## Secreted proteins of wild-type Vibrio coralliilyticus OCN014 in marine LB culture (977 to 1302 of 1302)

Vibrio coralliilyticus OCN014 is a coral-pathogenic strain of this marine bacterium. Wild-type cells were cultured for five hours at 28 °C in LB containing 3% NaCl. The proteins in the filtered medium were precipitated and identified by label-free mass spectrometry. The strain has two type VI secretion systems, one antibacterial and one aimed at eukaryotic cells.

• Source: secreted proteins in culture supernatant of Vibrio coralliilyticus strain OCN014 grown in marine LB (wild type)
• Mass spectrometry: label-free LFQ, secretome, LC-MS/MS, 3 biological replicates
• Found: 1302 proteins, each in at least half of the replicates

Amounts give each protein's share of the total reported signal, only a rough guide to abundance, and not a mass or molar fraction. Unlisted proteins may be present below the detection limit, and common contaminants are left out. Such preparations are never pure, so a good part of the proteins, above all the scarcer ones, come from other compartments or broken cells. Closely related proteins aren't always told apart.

WP_006963104.1 (4-(cytidine 5-diphospho)-2-C-methyl-D-erythritol kinase): 60 ppm; WP_019274549.1 (flagellar export chaperone FliS): 59 ppm; WP_006959900.1 (ParA family protein): 59 ppm; WP_038511554.1 (hypothetical protein): 59 ppm; WP_040121306.1 (trypsin-like serine protease): 59 ppm; WP_038509936.1 (1-deoxy-D-xylulose-5-phosphate reductoisomerase): 59 ppm; WP_038510658.1 (imidazole glycerol phosphate synthase subunit HisF): 59 ppm; WP_019275559.1 (uracil phosphoribosyltransferase): 59 ppm; WP_038513151.1 (DUF3622 domain-containing protein): 58 ppm; WP_040121596.1 (D-serine ammonia-lyase): 58 ppm; WP_021457949.1 (3,5-cyclic-AMP phosphodiesterase): 58 ppm; WP_006960150.1 (N-acetylmuramidase family protein): 58 ppm; WP_038509770.1 (N-acetyltransferase): 58 ppm; WP_038513549.1 (2-octaprenyl-6-methoxyphenyl hydroxylase): 57 ppm; WP_038510653.1 (histidinol-phosphate transaminase): 57 ppm; WP_006960588.1 (DUF924 family protein): 57 ppm; WP_006960152.1 (DUF465 domain-containing protein): 57 ppm; WP_038509331.1 (TetR/AcrR family transcriptional regulator): 57 ppm; WP_038511629.1 (Ig-like domain-containing protein): 57 ppm; WP_038513952.1 (UDP-N-acetylmuramate dehydrogenase): 57 ppm; WP_038512989.1 (tRNA pseudouridine(38-40) synthase TruA): 56 ppm; WP_040121952.1 (MarR family transcriptional regulator): 56 ppm; WP_006959276.1 (PTS glucose transporter subunit IIBC): 56 ppm.
WP_040121951.1 (succinylglutamate desuccinylase/aspartoacylase family protein): 56 ppm; WP_040121540.1 (enoyl-CoA hydratase/isomerase family protein): 56 ppm; WP_040121676.1 (ATP-dependent zinc protease): 56 ppm; WP_040122381.1 (NIPSNAP family protein): 56 ppm; WP_038512410.1 (transporter substrate-binding domain-containing protein): 55 ppm; WP_038509814.1 (UDP-N-acetylmuramoyl-tripeptide--D-alanyl-D-alanine ligase): 55 ppm; WP_038513852.1 (50S ribosomal protein L11 methyltransferase): 55 ppm; WP_040121232.1 (carbohydrate-binding protein): 55 ppm; WP_038511946.1 (sporulation protein): 55 ppm; WP_038514489.1 (amidohydrolase family protein): 54 ppm; WP_006962138.1 (hypothetical protein): 54 ppm; WP_038513485.1 (homoserine kinase): 54 ppm; WP_038512997.1 (NAD(P)H-dependent oxidoreductase): 54 ppm; WP_019275439.1 (DUF2913 family protein): 54 ppm; WP_040122422.1 (ATP-binding protein): 54 ppm; WP_038511207.1 (TonB-dependent receptor): 54 ppm; WP_021458603.1 (CTP synthase): 53 ppm; WP_038513581.1 (3-isopropylmalate dehydratase small subunit): 53 ppm; WP_029236009.1 (flagellar assembly protein FlgT): 53 ppm; WP_080749065.1 (peptide-methionine (R)-S-oxide reductase MsrB): 53 ppm; WP_040121916.1 (FAD/NAD(P)-binding oxidoreductase): 53 ppm; WP_040121360.1 (exopolysaccharide export protein VpsN): 53 ppm; WP_038511744.1 (ABC transporter substrate-binding protein): 53 ppm.
UPI0005128DB9: 52 ppm; WP_038512123.1 (DNA starvation/stationary phase protection protein): 52 ppm; WP_006962882.1 (cold shock domain-containing protein CspD): 52 ppm; WP_040121600.1 (bifunctional 4-hydroxy-2-oxoglutarate aldolase/2-dehydro-3-deoxy-phosphogluconate aldolase): 52 ppm; WP_006962729.1 (integration host factor subunit alpha): 52 ppm; WP_006959055.1 (SpoVR family protein): 51 ppm; WP_040121528.1 (hypothetical protein): 51 ppm; WP_052131818.1 (hybrid non-ribosomal peptide synthetase/type I polyketide synthase): 51 ppm; WP_019275007.1 (FtsH protease activity modulator HflK): 50 ppm; WP_038512157.1 (peptidase): 50 ppm; WP_040121782.1 (S-formylglutathione hydrolase): 50 ppm; WP_006962928.1 (DUF1315 family protein): 50 ppm; WP_006957367.1 (tRNA (N6-isopentenyl adenosine(37)-C2)-methylthiotransferase MiaB): 50 ppm; WP_038511920.1 (exodeoxyribonuclease I): 50 ppm; WP_040122648.1 (outer membrane beta-barrel protein): 49 ppm; WP_006958349.1 (replicative DNA helicase): 49 ppm; WP_038513636.1 (PhoH family protein): 49 ppm; WP_019278072.1 (PAAR domain-containing protein): 49 ppm; UPI0005127970: 49 ppm; WP_038514605.1 (class I SAM-dependent methyltransferase): 49 ppm; WP_038512718.1 (glycosyl hydrolase family 18 protein): 49 ppm; WP_038512739.1 (YciK family oxidoreductase): 49 ppm; WP_038511484.1 (hypothetical protein): 48 ppm.
WP_038509389.1 (peptide-methionine (S)-S-oxide reductase MsrA): 48 ppm; WP_038510650.1 (histidinol dehydrogenase): 48 ppm; WP_006963103.1 (lipoprotein insertase outer membrane protein LolB): 48 ppm; WP_038511768.1 (M3 family oligoendopeptidase): 48 ppm; WP_038514887.1 (tRNA (cytosine(32)/uridine(32)-2-O)-methyltransferase TrmJ): 47 ppm; WP_038511632.1 (TolC family outer membrane protein): 47 ppm; WP_029236218.1 (zinc uptake transcriptional repressor Zur): 47 ppm; WP_038513479.1 (vitamin B12 ABC transporter substrate-binding protein BtuF): 47 ppm; WP_052131801.1 (hypothetical protein): 47 ppm; WP_004399892.1 (30S ribosomal protein S12): 47 ppm; WP_038509914.1 (glutamate 5-kinase): 47 ppm; WP_038509260.1 (N-acetyl-gamma-glutamyl-phosphate reductase): 47 ppm; WP_040122130.1 (VOC family protein): 46 ppm; WP_006960025.1 (extracellular solute-binding protein): 46 ppm; WP_038514484.1 (cyclin-dependent kinase inhibitor 3 family protein): 46 ppm; UPI00036F36CC: 46 ppm; WP_006961899.1 (transporter substrate-binding domain-containing protein): 46 ppm; WP_038509999.1 (septal ring lytic transglycosylase RlpA family protein): 46 ppm; WP_038513771.1 (ribonuclease R): 46 ppm; WP_038163547.1 (YggN family protein): 46 ppm; WP_038511094.1 (CinA family nicotinamide mononucleotide deamidase-related protein): 45 ppm; WP_006958855.1 (TRAP transporter substrate-binding protein): 45 ppm; WP_019276595.1 (ADP compounds hydrolase NudE): 45 ppm.
WP_038513914.1 (HslU--HslV peptidase ATPase subunit): 45 ppm; WP_235284685.1 (FG-GAP-like repeat-containing protein): 45 ppm; WP_038510845.1 (myo-inosose-2 dehydratase): 45 ppm; WP_038513520.1 (GTP diphosphokinase): 44 ppm; WP_038510326.1 (TAXI family TRAP transporter solute-binding subunit): 44 ppm; WP_006960652.1 (glyceraldehyde-3-phosphate dehydrogenase): 44 ppm; WP_040121950.1 (succinylglutamate desuccinylase/aspartoacylase family protein): 44 ppm; WP_019277263.1 (glutathione synthase): 44 ppm; WP_038514178.1 (DUF3157 family protein): 44 ppm; WP_040122434.1 (DJ-1/PfpI family protein): 44 ppm; WP_038160862.1 (porin): 44 ppm; WP_040121397.1 (hemin ABC transporter substrate-binding protein): 44 ppm; WP_006957099.1 (small ribosomal subunit biogenesis GTPase RsgA): 44 ppm; WP_038513392.1 (outer membrane protein assembly factor BamD): 43 ppm; WP_038511950.1 (formimidoylglutamase): 43 ppm; WP_040122167.1 (SDR family oxidoreductase): 43 ppm; WP_038513976.1 (GNAT family protein): 43 ppm; WP_080749099.1 (SPOR domain-containing protein): 43 ppm; WP_038512687.1 (PLP-dependent cysteine synthase family protein): 43 ppm; WP_038509660.1 (single-stranded-DNA-specific exonuclease RecJ): 43 ppm; WP_006958278.1 (ribonuclease G): 42 ppm; WP_029236232.1 (L,D-transpeptidase family protein): 42 ppm; WP_019277831.1 (acetyl-CoA carboxylase, carboxyltransferase subunit beta): 42 ppm.
WP_006963339.1 (DNA-binding transcriptional regulator CytR): 42 ppm; WP_040121914.1 (FAD-dependent oxidoreductase): 42 ppm; WP_235284769.1 (cytotoxin Mcf): 42 ppm; WP_040122303.1 (M9 family metallopeptidase): 41 ppm; WP_038511100.1 (bifunctional 2-polyprenyl-6-hydroxyphenol methylase/3-demethylubiquinol 3-O-methyltransferase UbiG): 41 ppm; WP_006961443.1 (XRE family transcriptional regulator): 41 ppm; WP_038512072.1 (methionine synthase): 41 ppm; WP_040121490.1 (exopolyphosphatase): 41 ppm; UPI00051273B4: 40 ppm; WP_038510096.1 (flagellar basal body P-ring formation chaperone FlgA): 40 ppm; WP_038513715.1 (LexA family transcriptional regulator): 40 ppm; WP_038514503.1 (signal recognition particle-docking protein FtsY): 40 ppm; WP_038511615.1 (siroheme synthase): 40 ppm; WP_040122559.1 (TauD/TfdA family dioxygenase): 40 ppm; WP_040121740.1 (GMP reductase): 40 ppm; WP_006958892.1 (heme NO-binding domain-containing protein): 40 ppm; WP_038511654.1 (Fe/S-dependent 2-methylisocitrate dehydratase AcnD): 40 ppm; WP_038514244.1 (membrane protein insertase YidC): 40 ppm; WP_006960194.1 (HD domain-containing protein): 40 ppm; WP_038513490.1 (bifunctional [glutamate--ammonia ligase]-adenylyl-L-tyrosine phosphorylase/[glutamate--ammonia-ligase] adenylyltransferase): 39 ppm; WP_006957810.1 (phosphoglycerate dehydrogenase): 39 ppm; WP_019275515.1 (transcriptional activator NhaR): 39 ppm; UPI0005127827: 39 ppm.
WP_038510430.1 (glycogen synthase GlgA): 38 ppm; WP_040122174.1 (DUF3346 domain-containing protein): 38 ppm; WP_040121807.1 (amidohydrolase): 38 ppm; WP_038511697.1 (type VI secretion system lipoprotein TssJ): 38 ppm; WP_019276970.1 (Lrp/AsnC ligand binding domain-containing protein): 38 ppm; WP_052131807.1 (ParB/Srx family N-terminal domain-containing protein): 38 ppm; WP_006959542.1 (ArsC family reductase): 38 ppm; WP_040121698.1 (type VI secretion system protein TssA): 38 ppm; WP_038510893.1 (TRAP transporter substrate-binding protein): 38 ppm; WP_038512366.1 (DUF2760 domain-containing protein): 37 ppm; WP_040122560.1 (non-ribosomal peptide synthetase): 37 ppm; WP_019276455.1 (acetyl-CoA carboxylase carboxyl transferase subunit alpha): 37 ppm; WP_038511301.1 (SDR family oxidoreductase): 36 ppm; WP_038513039.1 (flagellin): 36 ppm; WP_038511940.1 (ASCH domain-containing protein): 36 ppm; WP_040121912.1 (GFA family protein): 36 ppm; WP_038514215.1 (oxidoreductase): 36 ppm; WP_021458604.1 (nucleoside triphosphate pyrophosphohydrolase): 36 ppm; WP_038510293.1 (hypothetical protein): 35 ppm; WP_004745890.1 (30S ribosomal protein S8): 35 ppm; WP_040121896.1 (hypothetical protein): 35 ppm; WP_021457395.1 (rhodanese-like domain-containing protein): 35 ppm; WP_006959110.1 (ABC transporter ATP-binding protein): 35 ppm.
WP_006957220.1 (type II secretion system secretin GspD): 35 ppm; WP_080749082.1 (GNAT family N-acetyltransferase): 35 ppm; WP_006958185.1 (Co2+/Mg2+ efflux protein ApaG): 35 ppm; WP_019276764.1 (two-component system response regulator): 35 ppm; WP_021456799.1 (response regulator transcription factor): 34 ppm; WP_006957680.1 (PilZ domain-containing protein): 34 ppm; WP_006957412.1 (flagellar export chaperone FlgN): 34 ppm; WP_038512296.1 (23S rRNA pseudouridine(2605) synthase RluB): 34 ppm; WP_040121584.1 (molybdopterin molybdotransferase MoeA): 34 ppm; WP_038509350.1 (tRNA (adenosine(37)-N6)-dimethylallyltransferase MiaA): 34 ppm; WP_040121777.1 (siderophore-interacting protein): 33 ppm; WP_040121385.1 (ribokinase): 33 ppm; WP_040122079.1 (glycogen/starch/alpha-glucan phosphorylase): 33 ppm; WP_052131815.1 (hypothetical protein): 33 ppm; WP_040122289.1 (bifunctional proline dehydrogenase/L-glutamate gamma-semialdehyde dehydrogenase PutA): 33 ppm; WP_040121591.1 (GFA family protein): 33 ppm; WP_040122486.1 (hypothetical protein): 33 ppm; WP_038510698.1 (TIGR01621 family pseudouridine synthase): 33 ppm; WP_038511512.1 (hypothetical protein): 33 ppm; WP_038513561.1 (acetolactate synthase 3 large subunit): 33 ppm; WP_038511964.1 (DUF3334 family protein): 33 ppm; WP_019274060.1 (YecH family protein): 33 ppm; WP_038513276.1 (isocitrate lyase): 33 ppm.
WP_235284670.1 (structural protein): 32 ppm; WP_006957423.1 (flagellar basal body L-ring protein FlgH): 32 ppm; WP_038509723.1 (glutamate-1-semialdehyde 2,1-aminomutase): 32 ppm; WP_006958012.1 (16S rRNA (cytosine(1402)-N(4))-methyltransferase RsmH): 32 ppm; WP_038509416.1 (lysine-sensitive aspartokinase 3): 32 ppm; WP_019277262.1 (YqgE/AlgH family protein): 32 ppm; WP_040121389.1 (DEAD/DEAH box helicase): 31 ppm; WP_006958936.1 (L-threonylcarbamoyladenylate synthase): 31 ppm; WP_038514271.1 (fatty acid oxidation complex subunit alpha FadB): 31 ppm; WP_040122096.1 (peroxiredoxin): 31 ppm; WP_040122260.1 (hypothetical protein): 31 ppm; WP_006962903.1 (chromosome partition protein MukE): 31 ppm; WP_038513312.1 (transcriptional regulator EbgR): 31 ppm; WP_038511089.1 (pyridoxal phosphate-dependent class III aminotransferase): 31 ppm; WP_080749113.1 (alpha-amylase): 31 ppm; UPI0005127F34: 31 ppm; WP_006963220.1 (23S rRNA (guanosine(2251)-2-O)-methyltransferase RlmB): 31 ppm; WP_038156077.1 (putative quinol monooxygenase): 31 ppm; WP_040122216.1 (AraC family transcriptional regulator): 30 ppm; WP_040121866.1 (NADPH-dependent 7-cyano-7-deazaguanine reductase QueF): 30 ppm; WP_038514161.1 (L-threonylcarbamoyladenylate synthase): 30 ppm; WP_021458648.1 (type I DNA topoisomerase): 30 ppm; WP_040122218.1 (glycosyltransferase family 4 protein): 30 ppm.
WP_038509333.1 (acetyltransferase): 30 ppm; WP_019275011.1 (transcriptional regulator): 29 ppm; WP_006963343.1 (met regulon transcriptional regulator MetJ): 29 ppm; WP_040121549.1 (FAD-binding protein): 29 ppm; WP_038513060.1 (ammonia-forming nitrite reductase cytochrome c552 subunit): 29 ppm; WP_038512354.1 (ATP-dependent RNA helicase HrpA): 29 ppm; WP_038514212.1 (threonine ammonia-lyase, biosynthetic): 29 ppm; WP_040121381.1 (DUF5011 domain-containing protein): 29 ppm; WP_040122562.1 (non-ribosomal peptide synthetase): 29 ppm; WP_038509430.1 (pilus (MSHA type) biogenesis protein MshL): 28 ppm; WP_040122582.1 (hypothetical protein): 28 ppm; WP_038511852.1 (Clp protease ClpP): 28 ppm; WP_038512795.1 (ribonuclease D): 28 ppm; WP_038514422.1 (DUF3630 family protein): 28 ppm; WP_040122212.1 (ABC transporter substrate-binding protein): 28 ppm; WP_038510779.1 (aminoimidazole riboside kinase): 28 ppm; WP_038510022.1 (2-octaprenyl-3-methyl-6-methoxy-1,4-benzoquinol hydroxylase): 28 ppm; WP_006959306.1 (asparaginase): 28 ppm; WP_040121750.1 (alpha-amylase family protein): 28 ppm; WP_040121539.1 (hydroxymethylglutaryl-CoA lyase): 28 ppm; WP_038513808.1 (SpvB/TcaC N-terminal domain-containing protein): 27 ppm; WP_006958276.1 (carbon-nitrogen hydrolase family protein): 27 ppm; WP_038510468.1 (pseudouridine synthase): 27 ppm.
WP_038511995.1 (nuclear transport factor 2 family protein): 27 ppm; WP_038511585.1 (quinone-dependent dihydroorotate dehydrogenase): 27 ppm; WP_040121438.1 (VOC family protein): 27 ppm; WP_006957051.1 (RNA chaperone Hfq): 27 ppm; WP_040121491.1 (GGDEF domain-containing protein): 27 ppm; WP_038510847.1 (3D-(3,5/4)-trihydroxycyclohexane-1,2-dione acylhydrolase (decyclizing)): 26 ppm; WP_040122010.1 (iron-siderophore ABC transporter substrate-binding protein): 25 ppm; WP_040121507.1 (acetate/propionate family kinase): 25 ppm; WP_006958121.1 (hypoxanthine phosphoribosyltransferase): 25 ppm; WP_006957798.1 (RNA polymerase sigma factor RpoE): 25 ppm; WP_040121524.1 (lytic polysaccharide monooxygenase): 25 ppm; WP_006961342.1 (DEAD/DEAH box helicase): 25 ppm; WP_038512869.1 (peptidylprolyl isomerase): 25 ppm; WP_038513896.1 (YjbH domain-containing protein): 25 ppm; WP_006957541.1 (hypothetical protein): 25 ppm; WP_006959329.1 (orotidine-5-phosphate decarboxylase): 25 ppm; WP_040121755.1 (hybrid-cluster NAD(P)-dependent oxidoreductase): 25 ppm; WP_038513179.1 (M15 family metallopeptidase): 24 ppm; WP_039951339.1 (response regulator): 24 ppm; WP_040121864.1 (PLP-dependent aminotransferase family protein): 24 ppm; WP_038509316.1 (5-carboxymethyl-2-hydroxymuconate isomerase): 24 ppm; WP_006961417.1 (MarR family transcriptional regulator): 24 ppm; WP_038513411.1 (murein transglycosylase): 24 ppm.
WP_038514512.1 (chorismate lyase): 24 ppm; WP_006958942.1 (tryptophan synthase subunit beta): 24 ppm; WP_040121648.1 (nitrate reductase cytochrome c-type subunit): 24 ppm; UPI0005127794: 23 ppm; WP_038514399.1 (GAF domain-containing protein): 23 ppm; WP_038509270.1 (dihydrolipoyl dehydrogenase): 23 ppm; WP_038510386.1 (ChaN family lipoprotein): 22 ppm; WP_038513629.1 (D-2-hydroxyacid dehydrogenase): 22 ppm; WP_040122178.1 (methyl-accepting chemotaxis protein): 22 ppm; WP_040121466.1 (dienelactone hydrolase family protein): 22 ppm; WP_040121217.1 (ABC transporter substrate-binding protein): 22 ppm; WP_040121700.1 (DUF2169 domain-containing protein): 21 ppm; WP_040121678.1 (anaerobic ribonucleoside-triphosphate reductase): 21 ppm; WP_006959371.1 (ABC transporter substrate-binding protein): 21 ppm; WP_038513470.1 (lipoprotein NlpI): 21 ppm; WP_040121796.1 (sugar O-acetyltransferase): 21 ppm; WP_200887239.1 (hypothetical protein): 21 ppm; WP_038163735.1 (GNAT family N-acetyltransferase): 21 ppm; WP_038510926.1 (hypothetical protein): 21 ppm; WP_235284747.1 (replication initiation protein): 21 ppm; WP_038511513.1 (hypothetical protein): 21 ppm; WP_029236299.1 (response regulator): 21 ppm; WP_001145625.1 (30S ribosomal protein S21): 20 ppm.
WP_038511489.1 (carotenoid oxygenase family protein): 20 ppm; WP_038511123.1 (phosphoribosylaminoimidazolesuccinocarboxamide synthase): 20 ppm; WP_040121424.1 (VWA domain-containing protein): 20 ppm; WP_038513876.1 (NAD(P)H-dependent glycerol-3-phosphate dehydrogenase): 19 ppm; WP_019274394.1 (hypothetical protein): 19 ppm; WP_040121270.1 (ferredoxin--NADP reductase): 19 ppm; WP_038513992.1 (UDP-2,4-diacetamido-2,4,6-trideoxy-beta-L-altropyranose hydrolase): 19 ppm; WP_019277527.1 (carboxylating nicotinate-nucleotide diphosphorylase): 19 ppm; WP_038510751.1 (metallophosphoesterase): 19 ppm; WP_040121298.1 (hypothetical protein): 18 ppm; WP_006962736.1 (acyl-CoA thioester hydrolase YciA): 18 ppm; WP_038514428.1 (guanosine-5-triphosphate,3-diphosphate diphosphatase): 18 ppm; WP_038513107.1 (DUF3549 family protein): 18 ppm; WP_040122052.1 (6-carboxytetrahydropterin synthase): 18 ppm; UPI0001B93E77: 18 ppm; WP_006959752.1 (YfhL family 4Fe-4S dicluster ferredoxin): 17 ppm; WP_038512363.1 (TerB family tellurite resistance protein): 17 ppm; WP_038513779.1 (TIGR02444 family protein): 17 ppm; UPI00051285C2: 17 ppm; WP_052131729.1 (hypothetical protein): 16 ppm; WP_038512711.1 (2-succinyl-5-enolpyruvyl-6-hydroxy-3-cyclohexene-1-carboxylic-acid synthase): 16 ppm; WP_038512965.1 (insulinase family protein): 16 ppm; WP_040122193.1 (efflux RND transporter permease subunit): 16 ppm.
WP_038511192.1 (glycerate kinase): 15 ppm; WP_040122345.1 (bifunctional UDP-sugar hydrolase/5-nucleotidase): 15 ppm; WP_040121542.1 (isovaleryl-CoA dehydrogenase): 15 ppm; WP_006958126.1 (pyruvate dehydrogenase complex transcriptional repressor PdhR): 15 ppm; WP_038164503.1 (ATP-dependent RNA helicase RhlB): 15 ppm; WP_038512968.1 (VOC family protein): 14 ppm; WP_144397577.1 (hypothetical protein): 14 ppm; WP_019277629.1 (NAD(P)/FAD-dependent oxidoreductase): 13 ppm; WP_040121368.1 (NADP-dependent phosphogluconate dehydrogenase): 13 ppm; WP_038511052.1 (efflux RND transporter periplasmic adaptor subunit): 13 ppm; WP_006963362.1 (glycosyltransferase): 13 ppm; WP_038164758.1 (FKBP-type peptidyl-prolyl cis-trans isomerase): 13 ppm; WP_038512104.1 (hypothetical protein): 12 ppm; WP_006960686.1 (chromosome segregation ATPase): 11 ppm; UPI0005128108: 11 ppm; WP_006961041.1 (response regulator): 10 ppm; WP_040122624.1 (tryptophanase): 10 ppm; WP_052131725.1 (hypothetical protein): 9.9 ppm; WP_040122242.1 (LysR family transcriptional regulator): 9.9 ppm; WP_038509583.1 (16S rRNA (adenine(1518)-N(6)/adenine(1519)-N(6))-dimethyltransferase RsmA): 9.2 ppm; WP_038511681.1 (type VI secretion system baseplate subunit TssF): 9.2 ppm; WP_006957627.1 (23S rRNA (adenine(2030)-N(6))-methyltransferase RlmJ): 9.1 ppm; WP_040121386.1 (DUF3369 domain-containing protein): 8.7 ppm.
WP_006958937.1 (PHP domain-containing protein): 7.8 ppm; WP_006962203.1 (hypothetical protein): 5.8 ppm; WP_038511638.1 (7-cyano-7-deazaguanine synthase QueC): 4.5 ppm; WP_038512651.1 (TRAP transporter substrate-binding protein): 2.9 ppm.